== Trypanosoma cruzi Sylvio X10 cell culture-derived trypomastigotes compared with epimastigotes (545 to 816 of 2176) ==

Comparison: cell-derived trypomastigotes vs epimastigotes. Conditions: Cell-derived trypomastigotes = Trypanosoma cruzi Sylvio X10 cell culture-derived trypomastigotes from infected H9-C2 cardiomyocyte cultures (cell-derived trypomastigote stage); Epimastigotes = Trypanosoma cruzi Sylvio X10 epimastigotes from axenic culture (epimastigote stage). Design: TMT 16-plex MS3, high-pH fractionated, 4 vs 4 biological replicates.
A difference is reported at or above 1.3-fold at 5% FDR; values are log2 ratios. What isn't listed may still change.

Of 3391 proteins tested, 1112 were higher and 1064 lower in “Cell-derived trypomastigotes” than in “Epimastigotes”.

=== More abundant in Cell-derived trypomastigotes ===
- Sialidase domain-containing protein (ECC02_013532) [A0A7J6XI45] | +1.9
- Uncharacterized protein (C4B63_13g296) [A0A2V2VNM9] | +1.9
- Putative retrotransposon hot spot (RHS) protein (C4B63_164g21) [A0A2V2UMT8] | +1.9
- Asparagine synthetase a (TCDM_01307) [V5BZ97] | +1.9
- Proteasome subunit beta (MOQ_001192) [K2NLJ5] | +1.9
- phosphopyruvate hydratase (C4B63_20g218) [A0A2V2VIP0] | +1.9
- Uncharacterized protein (C3747_220g69) [A0A2V2VT18] | +1.9
- Uncharacterized protein (TCDM_10376) [V5B320] | +1.9
- Phosphate transporter (C4B63_10g451) [A0A2V2VU94] | +1.9
- Regulatory subunit of protein kinase a-like protein (TCDM_07745) [V5BIC8] | +1.9
- Transmembrane 9 superfamily member (C4B63_87g5) [A0A2V2UUA4] | +1.9
- High-temperature-induced dauer-formation protein (C4B63_32g12) [A0A2V2VA06] | +1.9
- Putative retrotransposon hot spot protein (RHS) (C4B63_19g46) [A0A2V2VJ76] | +1.9
- EF-hand domain-containing protein (Tc00.1047053507165.30) [Q4CST9] | +1.8
- Uncharacterized protein (C4B63_138g38) [A0A2V2US03] | +1.8
- Translationally controlled tumor protein (TCTP) (TCDM_14344) [V5DBM6] | +1.8
- Protein transport protein SEC23 (C4B63_63g81) [A0A2V2UYI0] | +1.8
- 40S ribosomal protein S6 (C4B63_75g59) [A0A2V2UWF7] | +1.8
- 1,2-Dihydroxy-3-keto-5-methylthiopentene dioxygenase (TCDM_02425) [V5B654] | +1.8
- Topoisomerase I C-terminal domain-containing protein (TCDM_07828) [V5D9S6] | +1.8
- SET domain-containing protein (ECC02_005910) [A0A7J6Y2Q1] | +1.8
- Putative mitochondrial RNA binding protein (C4B63_44g192) [A0A2V2V6W5] | +1.8
- MORN repeat-containing protein 3 (C4B63_4g87) [A0A2V2W043] | +1.8
- Sec1 family transport protein (TCDM_07923) [V5BI09] | +1.8
- Uncharacterized protein (C4B63_98g2) [A0A2V2UVB8] | +1.8
- Uncharacterized protein (C3747_15g396) [A0A2V2XC21] | +1.8
- Dynein light chain (Tc00.1047053507093.44) [Q4E1Q6] | +1.8
- Putative G5-interacting protein (C4B63_186g10) [A0A2V2URZ8] | +1.8
- Vacuolar protein 14 C-terminal Fig4-binding domain-containing protein (ECC02_005092) [A0A7J6Y600] | +1.8
- Autophagy-related protein 27 (C4B63_20g220) [A0A2V2VHX4] | +1.8
- Arginine N-methyltransferase, type I (Tc00.1047053507057.30) [Q4CWZ1] | +1.8
- Putative heat shock protein 90 (C4B63_10g439) [A0A2V2VSA5] | +1.8
- F-box and WD40 domain containing protein (C4B63_49g113) [A0A2V2V1X7] | +1.8
- Uncharacterized protein (C4B63_4g99) [A0A2V2VYJ0] | +1.8
- Uncharacterized protein (Tc00.1047053506693.50) [Q4CV63] | +1.8
- Peptidyl-prolyl cis-trans isomerase (TCDM_00294) [V5DTW1] | +1.8
- C2 domain-containing protein (C4B63_51g86) [A0A2V2V1W5] | +1.8
- Putative kinetoplast DNA-associated protein (C4B63_14g62) [A0A2V2VNK0] | +1.8
- TPR protein (C3747_29g206) [A0A2V2X3M1] | +1.8
- U2 splicing auxiliary factor, putative (Tc00.1047053503577.20) [Q4CM27] | +1.8
- ATP-dependent RNA helicase (Tc00.1047053507811.30) [Q4DDP2] | +1.8
- Cilia- and flagella-associated protein 263 (C4B63_52g53) [A0A2V2V0X0] | +1.8
- Uncharacterized protein (C4B63_47g81) [A0A2V2V748] | +1.8
- Uncharacterized protein (TCDM_03219) [V5BU51] | +1.7
- PPM-type phosphatase domain-containing protein (C4B63_17g249) [A0A2V2VRU2] | +1.7
- Mitochondrial RNA binding complex 1 subunit (Tc00.1047053504045.120) [Q4D9S4] | +1.7
- Putative lipase (C4B63_258g18) [A0A2V2ULV8] | +1.7
- EF-hand domain-containing family member C2 (C4B63_59g117) [A0A2V2V1V6] | +1.7
- Putative inosine-adenosine-guanosine-nucleosidehydrolase (C4B63_23g234) [A0A2V2VFE8] | +1.7
- ATPase ASNA1 homolog (C4B63_212g12) [A0A2V2UKQ9] | +1.7
- Zinc finger protein 2 (Tc00.1047053509231.39) [Q4D0S1] | +1.7
- DNA-directed RNA polymerase (C3747_212g40) [A0A2V2VU56] | +1.7
- Paralyzed flagella protein 16 (C3747_133g46) [A0A2V2VGU2] | +1.7
- Uncharacterized protein (C4B63_6g409) [A0A2V2VZ22] | +1.7
- Uncharacterized protein (TCDM_05011) [V5AZQ5] | +1.7
- Uncharacterized protein (C3747_69g114) [A0A2V2WPI4] | +1.7
- fructose-bisphosphatase (TCDM_10292) [V5BCH0] | +1.7
- Putative kinesin (C4B63_61g133) [A0A2V2UYH0] | +1.7
- Sialidase domain-containing protein (ECC02_006224) [A0A7J6Y264] | +1.7
- Damage-control phosphatase ARMT1-like metal-binding domain-containing protein (C4B63_30g193) [A0A2V2VAW7] | +1.7
- Dynein heavy chain region D6 P-loop domain-containing protein (C3747_28g351) [A0A2V2XA10] | +1.7
- B30.2/SPRY domain-containing protein (TCDM_05815) [V5BMI4] | +1.7
- Flagellum attachment zone protein 6 (C4B63_43g197) [A0A2V2V5C0] | +1.7
- tryptophan--tRNA ligase (Tc00.1047053510647.30) [Q4CTS7] | +1.7
- Glyceraldehyde-3-phosphate dehydrogenase (C4B63_81g63) [A0A2V2V0T2] | +1.7
- WASH complex subunit strumpellin (ECC02_002814) [A0A7J6YDP7] | +1.7
- Uncharacterized protein (C4B63_528g5) [A0A2V2UH87] | +1.7
- Putative metacaspase (C4B63_224g23) [A0A2V2UKA7] | +1.7
- Uncharacterized protein (Tc00.1047053503643.30) [Q4CY03] | +1.7
- Uncharacterized protein (TCDM_00817) [V5C0M0] | +1.7
- adenylate kinase (TCDM_04158) [V5BH98] | +1.7
- Nicastrin (TCDM_07300) [V5BF06] | +1.7
- U2A'/phosphoprotein 32 family A C-terminal domain-containing protein (C3747_21g202) [A0A2V2X8W8] | +1.6
- Uncharacterized protein (ECC02_001237) [A0A7J6YFE1] | +1.6
- Leishmanolysin-like peptidase (TCDM_13526) [V5AII7] | +1.6
- Present in the outer mitochondrial membrane proteome 6 (C4B63_2g209) [A0A2V2W1P0] | +1.6
- Uncharacterized protein (C3747_57g65) [A0A2V2WU17] | +1.6
- Serine/threonine-protein phosphatase PGAM5, mitochondrial (Tc00.1047053503823.10) [Q4DLI0] | +1.6
- Cilia- and flagella-associated protein 52 (TCDM_07459) [V5BIZ5] | +1.6
- Serine/threonine-protein kinase TOR (C4B63_7g424) [A0A2V2W074] | +1.6
- DUF3456 domain-containing protein (TCDM_13639) [V5AMN3] | +1.6
- Transmembrane 9 superfamily member (C4B63_7g345) [A0A2V2VY04] | +1.6
- Mitogen-activated protein kinase (C4B63_21g282) [A0A2V2VHA2] | +1.6
- Dynein heavy chain coiled coil stalk domain-containing protein (C4B63_47g59) [A0A2V2V2T1] | +1.6
- Obg-like ATPase 1 (Q6Y633) | +1.6
- CRAL-TRIO domain-containing protein (C4B63_17g118) [A0A2V2VMP9] | +1.6
- Uncharacterized protein (C4B63_54g50) [A0A2V2V177] | +1.6
- Uncharacterized protein (C4B63_72g84) [A0A2V2UWJ3] | +1.6
- Vps52 coiled-coil domain-containing protein (Tc00.1047053510877.110) [Q4DPU8] | +1.6
- Putative legume-like lectin (C4B63_63g99) [A0A2V2UY44] | +1.6
- Monooxygenase, putative (Tc00.1047053508173.100) [Q4DV76] | +1.6
- BSD domain-containing protein (C4B63_144g28) [A0A2V2UU50] | +1.6
- Metal-dependent protein hydrolase (C4B63_122g4) [A0A2V2UPY8] | +1.6
- 60S ribosomal protein L44 (C3747_48g9) [A0A2V2UM93] | +1.6
- Uncharacterized protein (C3747_130g27) [A0A2V2WB76] | +1.6
- 60S ribosomal protein L32, putative (Tc00.1047053510769.90) [Q4DST7] | +1.6
- Uncharacterized protein (C4B63_52g30) [A0A2V2V0V5] | +1.6
- Thiolase protein-like protein (TCDM_02821) [V5BV46] | +1.6
- Putative Paraflagellar Rod Proteome Component 9 (C3747_12g423) [A0A2V2XEB5] | +1.6
- Calpain-like cysteine peptidase, putative (Tc00.1047053509003.40) [Q4CW63] | +1.6
- Uncharacterized protein (C4B63_133g39) [A0A2V2UP29] | +1.6
- Uncharacterized protein (C4B63_95g37) [A0A2V2UVY2] | +1.6
- DUF4200 domain-containing protein (C4B63_17g198) [A0A2V2VL77] | +1.6
- Kinesin-like protein (C4B63_46g15) [A0A2V2V3P5] | +1.6
- Putative calcium-binding protein (C4B63_42g100) [A0A2V2V607] | +1.6
- Outer dynein arm docking complex protein (TCDM_05802) [V5BMI0] | +1.6
- Nodulin-like domain-containing protein (C3747_13g183) [A0A2V2XCH2] | +1.5
- Protein kinase domain-containing protein (C4B63_11g64) [A0A2V2VTB4] | +1.5
- Trans-sialidase, putative (MOQ_002422) [K2N2S8] | +1.5
- Paraflagellar rod protein 2 (C4B63_55g34) [A0A2V2V486] | +1.5
- Calmodulin, putative (Tc00.1047053506963.90) [Q4DB21] | +1.5
- Dynein light chain roadblock (C3747_1g174c) [A0A2V2VQP2] | +1.5
- Transmembrane 9 superfamily member (TCDM_06297) [V5BCD5] | +1.5
- Cytochrome b5 domain-containing protein 1 (C3747_117g84) [A0A2V2WCH7] | +1.5
- Putative radial spoke protein 3 (C3747_9g256) [A0A2V2XHH7] | +1.5
- protein-synthesizing GTPase (TCDM_05764) [V5DEC0] | +1.5
- Uncharacterized protein (C3747_32g246c) [A0A2V2X387] | +1.5
- Paraflagellar rod component (C4B63_45g228) [A0A2V2V9U0] | +1.5
- Uncharacterized protein (C4B63_7g428) [A0A2P0QJ57] | +1.5
- EF-hand domain-containing protein (C4B63_7g251) [A0A2V2VUV1] | +1.5
- ADP-ribosylation factor (C3747_1g70) [A0A2V2W496] | +1.5
- non-specific serine/threonine protein kinase (C3747_49g168) [A0A2V2UQC7] | +1.5
- Leucine-rich repeat protein (LRRP) (C4B63_58g58) [A0A2V2UZX0] | +1.5
- Serine-threonine dehydratase (TCDM_01857) [V5BT28] | +1.5
- Uncharacterized protein (C3747_100g81) [A0A2V2WG44] | +1.5
- Calmodulin, putative (Tc00.1047053508461.380) [Q4E4S1] | +1.5
- Coatomer subunit beta' (TCDM_07381) [V5AUU0] | +1.5
- Uncharacterized protein (C4B63_218g30) [A0A2V2UQJ3] | +1.5
- Acid phosphatase (TCDM_08279) [V5BCK5] | +1.5
- Uncharacterized protein (TCDM_06281) [V5BLG2] | +1.5
- Uncharacterized protein (ECC02_002953) [A0A7J6YD77] | +1.5
- Uncharacterized protein (TCDM_01846) [V5BT24] | +1.5
- p-nitrophenylphosphatase (TCDM_10531) [V5D2X9] | +1.5
- Putative paraflagellar rod component (C4B63_1g39) [A0A2V2W6D9] | +1.5
- Importin 1 (TCDM_03362) [V5BTG7] | +1.5
- DUF3456 domain-containing protein (TCDM_06695) [V5AW92] | +1.5

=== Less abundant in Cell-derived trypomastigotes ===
- Nicalin (TCDM_01274) [V5BPU6] | -1.5
- RNA ligase (ATP) (Tc00.1047053511585.20) [Q4E180] | -1.5
- Flagellar attachment zone protein 1 conserved domain-containing protein (C4B63_24g202) [A0A2V2VFC5] | -1.5
- Aldose 1-epimerase (C4B63_145g31) [A0A2V2UHR1] | -1.4
- Putative retrotransposon hot spot (RHS) protein (C4B63_605g1) [A0A2V2UFR9] | -1.4
- DNA topoisomerase 2 (TCDM_03128) [V5BUD4] | -1.4
- Prefoldin subunit 2 (TCDM_14024) [V5DJI3] | -1.4
- Putative aquaporin-like protein (C4B63_9g490) [A0A2V2VSB1] | -1.4
- Putative co-chaperone GrpE (C3747_41g203) [A0A2V2X0W6] | -1.4
- Transmembrane protein (C4B63_235g11) [A0A2V2UJW7] | -1.4
- Uncharacterized protein (C4B63_25g232) [A0A2V2VE13] | -1.4
- NADH dehydrogenase [ubiquinone] 1 beta subcomplex subunit 11, mitochondrial (C4B63_56g90) [A0A2V2UZX3] | -1.4
- Thioredoxin-like fold domain-containing protein (TCDM_06958) [V5DBK9] | -1.4
- E3 ubiquitin-protein ligase listerin (TCDM_00877) [V5BRA9] | -1.4
- Large ribosomal subunit protein mL46 (C3747_10g335) [A0A2V2XGE3] | -1.4
- Uncharacterized protein (C4B63_43g168) [A0A2V2V4H2] | -1.4
- Putative retrotransposon hot spot (RHS) protein (C4B63_605g2) [A0A2V2UKC1] | -1.4
- MIF4G domain-containing protein (TCDM_13869) [V5DJ79] | -1.4
- Acetyl-CoA carboxylase (TCDM_08578) [V5BGP0] | -1.4
- Putative UDP-Gal or UDP-GlcNAc-dependent glycosyltransferase (C4B63_214g13) [A0A2V2UKM6] | -1.4
- Metaxin glutathione S-transferase domain-containing protein (Tc00.1047053508785.10) [Q4CNH5] | -1.4
- Putative mitochondrial protein 99 (C4B63_23g40) [A0A2V2VEZ3] | -1.4
- Double RNA binding domain protein 9 (C4B63_2g96) [A0A2V2W150] | -1.4
- Kinetoplast-associated protein Tcp16 (A6N829) | -1.4
- Uncharacterized protein (C3747_135g34) [A0A2V2W9B4] | -1.4
- Uncharacterized protein (C4B63_72g82) [A0A2V2UX16] | -1.4
- Tim10-like domain-containing protein (TCDM_14394) [V5DI02] | -1.4
- Uncharacterized protein (C4B63_9g323) [A0A2V2VW31] | -1.4
- NADH-ubiquinone oxidoreductase complex I subunit (Tc00.1047053503453.10) [Q4D8K6] | -1.4
- C3H1-type domain-containing protein (Tc00.1047053511815.50) [Q4DJA0] | -1.4
- Putative Macro domain containing protein (C4B63_25g240) [A0A2V2VHI3] | -1.4
- Putative adrenodoxin (C4B63_104g83) [A0A2V2UVX5] | -1.4
- Uncharacterized protein (TCDM_08786) [V5ARI9] | -1.4
- Quinone oxidoreductase (TCDM_00376) [V5BXF0] | -1.4
- Putative hexose transporter (C4B63_14g5) [A0A2V2VML3] | -1.4
- Ubiquinone biosynthesis protein COQ4 homolog, mitochondrial (C4B63_235g5) [A0A2V2UJZ5] | -1.4
- Peroxisomal membrane protein PEX14 (TCDM_04247) [V5BHE6] | -1.4
- Chaperonin HSP60, mitochondrial (C4B63_148g25) [A0A2V2VL56] | -1.4
- Uncharacterized protein (C3747_87g71) [A0A2V2WJE4] | -1.4
- Uncharacterized protein (C4B63_55g27) [A0A2V2V477] | -1.4
- Uncharacterized protein (C4B63_2g70) [A0A2V2W148] | -1.4
- Elongation factor G, mitochondrial (Tc00.1047053506583.60) [Q4CWR1] | -1.4
- Alkylglycerone-phosphate synthase (C4B63_42g248) [A0A2V2VB87] | -1.4
- Putative methionyl-tRNA formyltransferase (C4B63_9g517) [A0A2V2VY55] | -1.4
- ABC transporter (TCDM_06112) [V5BCS0] | -1.4
- phosphomevalonate kinase (C4B63_26g204) [A0A2V2VE69] | -1.4
- Hydroxymethylglutaryl-coenzyme A synthase N-terminal domain-containing protein (TCDM_09531) [V5B9Q1] | -1.4
- Putative formin homology 2 (FH2) domain protein (C4B63_87g26) [A0A2V2UWW5] | -1.4
- Uncharacterized protein (TCDM_08489) [V5B7S2] | -1.4
- Putative UMP-CMP kinase, mitochondrial (C4B63_69g57) [A0A2V2UWI9] | -1.4
- Putative kinesin-like protein (C4B63_52g133) [A0A2V2V0U6] | -1.4
- Hsp70 protein (C4B63_4g118) [A0A2V2VYY7] | -1.4
- Uncharacterized protein (C3747_33g1455c) [A0A2V2X1R6] | -1.4
- Rhodanese domain-containing protein (Tc00.1047053510445.61) [Q4CSC3] | -1.4
- galactokinase (TCDM_00228) [V5BD26] | -1.4
- Putative retrotransposon hot spot (RHS) protein (C4B63_1g1402) [A0A2V2W4M4] | -1.4
- Putative mitochondrial RNA binding complex 1 subunit (C4B63_11g70) [A0A2V2VSC8] | -1.4
- Protein MAK16 homolog (C4B63_293g10) [A0A2V2UID2] | -1.4
- Uncharacterized protein (Tc00.1047053508567.49) [Q4D8F9] | -1.4
- SAM-dependent MTase RsmB/NOP-type domain-containing protein (Tc00.1047053510187.240) [Q4E4C7] | -1.3
- SCD domain-containing protein (Tc00.1047053506327.30) [Q4DBG8] | -1.3
- Major facilitator superfamily domain-containing protein 1 (C3747_43g219) [A0A2V2X0C3] | -1.3
- PH domain-containing protein (C4B63_251g12) [A0A2V2UPB6] | -1.3
- Mevalonate kinase (C4B63_44g211) [A0A2V2V4U4] | -1.3
- AAA ATPase (TCDM_05753) [V5BI42] | -1.3
- Putative amino acid transporter PAT12 (Q6QT93) | -1.3
- Guanine nucleotide-binding protein-like 3 N-terminal domain-containing protein (C4B63_4g419) [A0A2V2VYT9] | -1.3
- tRNA-dihydrouridine(16/17) synthase (C4B63_322g8) [A0A2V2UGT6] | -1.3
- Heat shock 70 kDa protein, mitochondrial, putative (Tc00.1047053511515.40) [Q4CPR7] | -1.3
- Uncharacterized protein (C4B63_113g64) [A0A2V2UU27] | -1.3
- Putative dihydroorotase (C4B63_134g36) [A0A2V2USE0] | -1.3
- Present in the outer mitochondrial membrane proteome 37 (C4B63_243g4) [A0A2V2ULW8] | -1.3
- Transmembrane protein (TCDM_01841) [V5BNE9] | -1.3
- Signal recognition particle subunit SRP72 (TCDM_05371) [V5BJ44] | -1.3
- Structural maintenance of chromosomes protein (C4B63_31g46) [A0A2V2VAM6] | -1.3
- RNA-binding protein, putative (Tc00.1047053510149.140) [Q4DHQ1] | -1.3
- Putative Mitochondrial SSU ribosomal protein (C4B63_2g442) [A0A2V2W5G6] | -1.3
- Peptidase T, putative (Tc00.1047053506513.110) [Q4DPI6] | -1.3
- Hslvu proteolytic protein (ECC02_008601) [A0A7J6XVJ5] | -1.3
- Cytochrome b5 heme-binding domain-containing protein (C4B63_83g64) [A0A2V2UX97] | -1.3
- Cleavage polyadenylation specificity factor CPSF30 (CPSF30) [Q6BCA8] | -1.3
- Acetyl-coenzyme A synthetase (TCDM_08350) [V5ASG2] | -1.3
- AMP-dependent synthetase/ligase domain-containing protein (TCDM_08472) [V5BC74] | -1.3
- V-type proton ATPase subunit H (ECC02_002101) [A0A7J6YEE5] | -1.3
- Replication factor C (TCDM_02172) [V5BMW7] | -1.3
- Pyridoxal phosphate homeostasis protein (C4B63_16g163) [A0A2V2VLN7] | -1.3
- Putative pumilio/PUF RNA binding protein 7 (C4B63_148g34) [A0A2V2UMX5] | -1.3
- Glutamate--cysteine ligase (C4B63_116g18) [A0A2V2URC8] | -1.3
- Multicopper oxidase (C3747_14g68) [A0A2V2XBR0] | -1.3
- START domain-containing protein (C4B63_12g206) [A0A2V2VRT4] | -1.3
- Uncharacterized protein (TCDM_14439) [V5B330] | -1.3
- RWD domain-containing protein (C4B63_22g55) [A0A2V2VFV0] | -1.3
- Protein kinase domain-containing protein (C4B63_14g248) [A0A2V2VU69] | -1.3
- Ribose 5-phosphate isomerase (TCDM_14453) [V5DCW6] | -1.3
- Putative arginine N-methyltransferase (C3747_13g41) [A0A2V2XDA0] | -1.3
- Uncharacterized protein (C4B63_18g240) [A0A2V2VMP0] | -1.3
- SURF1-like protein (TCDM_07735) [V5BIC3] | -1.3
- Xrn1 N-terminal domain-containing protein (C3747_9g96) [A0A2V2XGG9] | -1.3
- 40S ribosomal protein S2, putative (MOQ_008343) [K2LZ01] | -1.3
- Putative 60S ribosomal protein L23a (C4B63_30g190) [A0A2V2VER9] | -1.3
- Uncharacterized protein (TCDM_02587) [V5BR69] | -1.3
- B box-type domain-containing protein (C4B63_18g347) [A0A2V2VJJ0] | -1.3
- Putative acyl-CoA binding protein (C4B63_122g18) [A0A2V2UUB9] | -1.3
- Heat shock 70 kDa protein (TCDM_01297) [V5BUG8] | -1.2
- Putative glutamamyl carboxypeptidase (C4B63_87g8) [A0A2V2UTG8] | -1.2
- Putative nitrilase (C4B63_24g263) [A0A2V2VH32] | -1.2
- Putative retrotransposon hot spot (RHS) protein (C4B63_198g23) [A0A2V2UNZ6] | -1.2
- Serine/threonine-protein phosphatase (MOQ_005684) [K2M6C9] | -1.2
- Putative actin 3 (C4B63_28g68) [A0A2V2VFP6] | -1.2
- Putative NADP-dependent alcohol hydrogenase (C4B63_145g28) [A0A2V2UNF7] | -1.2
- Tyrosine aminotransferase (C4B63_101g1) [A0A2V2UUJ7] | -1.2
- Dynein heavy chain (C4B63_18g172) [A0A2V2VK90] | -1.2
- RING-type E3 ubiquitin transferase (C3747_2g43) [A0A2V2XMQ0] | -1.2
- Ribosome biogenesis regulatory protein (C4B63_42g179) [A0A2V2V526] | -1.2
- Leucine-rich repeat protein (LRRP) (Tc00.1047053511857.10) [Q4D5V8] | -1.2
- Uncharacterized protein (C3747_11g357) [A0A2V2XEE5] | -1.2
- Putative G-actin binding protein (C3747_25g26) [A0A2V2X686] | -1.2
- Mitochondrial carrier protein (TCDM_05286) [V5BNM4] | -1.2
- Uncharacterized protein (C4B63_2g38) [A0A2V2W107] | -1.2
- Putative Peptide chain release factor 1, mitochondrial (C4B63_120g70) [A0A2V2UTB7] | -1.2
- Deoxyhypusine synthase (TCDM_04050) [V5BRS6] | -1.2
- Target of rapamycin complex subunit LST8 (C4B63_4g513) [A0A2V2VYB0] | -1.2
- Putative membrane-bound acid phosphatase (C4B63_6g263) [A0A2V2VWN5] | -1.2
- Uncharacterized protein (MOQ_003467) [K2MBX5] | -1.2
- Uncharacterized protein (C4B63_9g521) [A0A2V2VSH6] | -1.2
- Uncharacterized protein (C4B63_47g44) [A0A2V2V5L1] | -1.2
- Proline dehydrogenase (C4B63_37g368) [A0A2V2V8B0] | -1.2
- Cysteine proteinase, putative (MOQ_009391) [K2LVZ1] | -1.2
- Uncharacterized protein (Tc00.1047053511807.60) [Q4E1D9] | -1.2
- Uncharacterized protein (C3747_26g205) [A0A2V2XB70] | -1.2
- Peptidase M20 dimerisation domain-containing protein (ECC02_011623) [A0A7J6XN77] | -1.2
- Uncharacterized protein (C3747_90g160) [A0A2V2WKN1] | -1.2
- Putative retrotransposon hot spot (RHS) protein (C4B63_152g41) [A0A2V2UND7] | -1.2
- L-ribulokinase, putative (Tc00.1047053508625.150) [Q4DBR1] | -1.2
- Glycerolphosphate mutase, putative (Tc00.1047053507771.50) [Q4DCL8] | -1.2
- Protein-serine/threonine kinase (Tc00.1047053509875.170) [Q4E0C6] | -1.2